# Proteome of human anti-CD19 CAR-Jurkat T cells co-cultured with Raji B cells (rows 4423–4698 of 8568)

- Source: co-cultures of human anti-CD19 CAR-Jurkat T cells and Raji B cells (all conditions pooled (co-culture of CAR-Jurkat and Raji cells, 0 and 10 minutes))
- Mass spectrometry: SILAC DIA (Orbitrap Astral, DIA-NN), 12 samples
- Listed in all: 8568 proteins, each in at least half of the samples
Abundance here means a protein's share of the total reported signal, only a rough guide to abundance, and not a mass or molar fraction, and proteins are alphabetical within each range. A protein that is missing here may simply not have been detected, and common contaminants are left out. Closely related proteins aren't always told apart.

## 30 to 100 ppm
ABHD17B [Q5VST6]; ACAP3 [Q96P50]; ADA2 [Q9NZK5]; ADNP2 [Q6IQ32]; ALDH3A2 [P51648]; ALDH6A1 [Q02252]; BAG5 [Q9UL15]; BIN2 [Q9UBW5]; BOLA1 [Q9Y3E2]; CCDC22 [O60826].
CDC27 [P30260]; CFAP410 [O43822]; COA3 [Q9Y2R0]; DPP9 [Q86TI2]; EIF2AK1 [Q9BQI3]; ELP4 [Q96EB1]; FCF1 [Q9Y324]; FIG4 [Q92562]; FLYWCH2 [Q96CP2]; FMR1 [Q06787].
GPALPP1 [Q8IXQ4]; HERPUD1 [Q15011]; HTATIP2 [Q9BUP3]; IBA57 [Q5T440]; INF2 [Q27J81]; IRF2BPL [Q9H1B7]; KDM2B [Q8NHM5]; LNPK [Q9C0E8]; LPGAT1 [Q92604]; MAP4K5 [Q9Y4K4].
MARK3 [P27448]; METTL17 [Q9H7H0]; MRPS21 [P82921]; MTFR1L [Q9H019]; MYO5A [Q9Y4I1]; NECTIN1 [Q15223]; NHLRC2 [Q8NBF2]; NUFIP2 [Q7Z417]; PALM2AKAP2 [Q9Y2D5]; PIH1D1 [Q9NWS0].
PIK3CB [P42338]; PLD3 [Q8IV08]; PLOD1 [Q02809]; PPFIA1 [Q13136]; PPIL2 [Q13356]; RAB28 [P51157]; RB1CC1 [Q8TDY2]; RCHY1 [Q96PM5]; RING1 [Q06587]; RIOK1 [Q9BRS2].
RPAP1 [Q9BWH6]; RTN4IP1 [Q8WWV3]; SELENOH [Q8IZQ5]; SEPSECS [Q9HD40]; SEPTIN5 [Q99719]; SERPINH1 [P50454]; SHCBP1 [Q8NEM2]; SIL1 [Q9H173]; SNTB2 [Q13425]; SNX11 [Q9Y5W9].
SRBD1 [Q8N5C6]; STX17 [P56962]; TAF1 [P21675]; TBC1D13 [Q9NVG8]; TMEM160 [Q9NX00]; TMEM245 [Q9H330]; TTC33 [Q6PID6]; TXLNG [Q9NUQ3]; TXNRD2 [Q9NNW7]; UBASH3A [P57075].
UQCC1 [Q9NVA1]; VEZT [Q9HBM0]; VPS8 [Q8N3P4]; XIAP [P98170]; ZBTB14 [O43829]; ZC3H12D [A2A288]; ZCCHC7 [Q8N3Z6].

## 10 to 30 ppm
ABHD12 [Q8N2K0]; ABHD6 [Q9BV23]; ABI2 [Q9NYB9]; ACADS [P16219]; ACTR1B [P42025]; AKT1 [P31749]; ALCAM [Q13740]; ALG5 [Q9Y673]; ALKBH1 [Q13686]; APOBEC3G [Q9HC16]; APTX [Q7Z2E3]; ARAP2 [Q8WZ64]; ARFGAP3 [Q9NP61]; ASF1B [Q9NVP2]; ASPH [Q12797]; ASRGL1 [Q7L266]; ATP2B1 [P20020]; ATP6AP2 [O75787]; ATP6V1F [Q16864]; ATR [Q13535]; AZI2 [Q9H6S1]; BCL10 [O95999]; BCL2L11 [O43521]; BORCS5 [Q969J3]; C19orf47 [Q8N9M1]; CADPS [Q9ULU8]; CC2D1A [Q6P1N0].
CCDC167 [Q9P0B6]; CCDC43 [Q96MW1]; CD1C [P29017]; CDAN1 [Q8IWY9]; CDK14 [O94921]; CDK19 [Q9BWU1]; CDK4 [P11802]; CDKN2AIP [Q9NXV6]; CDS2 [O95674]; CENPB [P07199]; CGN [Q9P2M7]; CHD2 [O14647]; CHMP2B [Q9UQN3]; CHP1 [Q99653]; CMPK2 [Q5EBM0]; CMTR1 [Q8N1G2]; CNOT7 [Q9UIV1]; COIL [P38432]; COX19 [Q49B96]; CYB5R4 [Q7L1T6]; DENND4C [Q5VZ89]; DHX34 [Q14147]; DIS3L [Q8TF46]; DIS3L2 [Q8IYB7]; DNAJC15 [Q9Y5T4]; DNM3 [Q9UQ16]; DOCK7 [Q96N67].
DPH5 [Q9H2P9]; DTD1 [Q8TEA8]; DTWD2 [Q8NBA8]; DUS2 [Q9NX74]; EBP [Q15125]; ELMOD2 [Q8IZ81]; ELOA [Q14241]; ENPP4 [Q9Y6X5]; FADS1 [O60427]; FAM120B [Q96EK7]; FAM193B [Q96PV7]; FAM210A [Q96ND0]; FAM3C [Q92520]; FHL2 [Q14192]; FXN [Q16595]; GIMAP5 [Q96F15]; GLMN [Q92990]; GNA13 [Q14344]; GOPC [Q9HD26]; GPS2 [Q13227]; GRK6 [P43250]; GRN [P28799]; GSK3A [P49840]; GTF2H4 [Q92759]; GTPBP10 [A4D1E9]; GTPBP3 [Q969Y2]; HARS2 [P49590].
HAUS1 [Q96CS2]; HDAC3 [O15379]; HECA [Q9UBI9]; HELB [Q8NG08]; HIKESHI [Q53FT3]; HLA-DOB [P13765]; HOOK2 [Q96ED9]; IFNGR1 [P15260]; INTS2 [Q9H0H0]; INTS4 [Q96HW7]; IREB2 [P48200]; ITGA2 [P17301]; ITM2A [O43736]; KBTBD11 [O94819]; KBTBD8 [Q8NFY9]; KCMF1 [Q9P0J7]; KIF23 [Q02241]; KIN [O60870]; KLHL12 [Q53G59]; LDLR [P01130]; LMBR1 [Q8WVP7]; LYSMD2 [Q8IV50]; MAEA [Q7L5Y9]; MAP3K1 [Q13233]; MARK2 [Q7KZI7]; MAT1A [Q00266]; MAVS [Q7Z434].
MCCC1 [Q96RQ3]; MEN1 [O00255]; MICOS13 [Q5XKP0]; MLF2 [Q15773]; MPG [P29372]; MRPL34 [Q9BQ48]; MSRB2 [Q9Y3D2]; MZT2B [Q6NZ67]; NDC1 [Q9BTX1]; NECAP1 [Q8NC96]; NEDD1 [Q8NHV4]; NOP9 [Q86U38]; NRBP1 [Q9UHY1]; NSMCE3 [Q96MG7]; NSUN4 [Q96CB9]; NUB1 [Q9Y5A7]; NUDT8 [Q8WV74]; NVL [O15381]; OARD1 [Q9Y530]; ODR4 [Q5SWX8]; OTUD7B [Q6GQQ9]; OXSM [Q9NWU1]; PAK1 [Q13153]; PALD1 [Q9ULE6]; PDP1 [Q9P0J1]; PEX11B [O96011]; PHF1 [O43189].
PIK3CA [P42336]; PLBD2 [Q8NHP8]; PLCB3 [Q01970]; POLK [Q9UBT6]; POLR1F [Q3B726]; POLRMT [O00411]; POP7 [O75817]; PPFIA2 [O75334]; PRKACA [P17612]; PRORP [O15091]; QNG1 [Q5T6V5]; QSOX2 [Q6ZRP7]; RAB39B [Q96DA2]; RASAL1 [O95294]; RBBP6 [Q7Z6E9]; RBIS [Q8N0T1]; RESF1 [Q9HCM1]; RETREG3 [Q86VR2]; RICTOR [Q6R327]; RLIG1 [Q8N999]; RNASET2 [O00584]; RPP14 [O95059]; RRP36 [Q96EU6]; S100PBP [Q96BU1]; SENP6 [Q9GZR1]; SFXN2 [Q96NB2]; SFXN3 [Q9BWM7].
SHFL [Q9NUL5]; SIGMAR1 [Q99720]; SIPA1L3 [O60292]; SKP2 [Q13309]; SLC15A4 [Q8N697]; SLC17A5 [Q9NRA2]; SLU7 [O95391]; SMG8 [Q8ND04]; SNX9 [Q9Y5X1]; SRFBP1 [Q8NEF9]; SSBP2 [P81877]; STAT5B [P51692]; STEEP1 [Q9H5V9]; STK33 [Q9BYT3]; SUPT20H [Q8NEM7]; SYVN1 [Q86TM6]; TACC1 [O75410]; TBCC [Q15814]; TEDC2 [Q7L2K0]; TMEM209 [Q96SK2]; TOP1MT [Q969P6]; TRAF6 [Q9Y4K3]; TRMT61A [Q96FX7]; TTC3 [P53804]; UBQLN2 [Q9UHD9]; WDR11 [Q9BZH6]; YBEY [P58557].
ZBED4 [O75132]; ZCCHC3 [Q9NUD5]; ZCCHC9 [Q8N567]; ZFAND1 [Q8TCF1]; ZFAND6 [Q6FIF0]; ZGPAT [Q8N5A5]; ZMYM3 [Q14202]; ZMYND8 [Q9ULU4]; ZNHIT3 [Q15649]; ZNRD2 [O60232].